== DGKA (Diacylglycerol kinase), Gallus gallus [A0A1D5P6D5] ==

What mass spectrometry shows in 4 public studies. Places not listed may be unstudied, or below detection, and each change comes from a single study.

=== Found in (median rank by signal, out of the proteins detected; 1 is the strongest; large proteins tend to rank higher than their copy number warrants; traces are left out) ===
* bursa of Fabricius (Gallus gallus with Reticuloendotheliosis virus) [#2200 of 5600 (1 study)]
* DT40 cells [#2600 of 4100 (1 study)]
* brain [#3600 of 6300 (1 study)]
* midbrain [#4000 of 5800 (1 study)]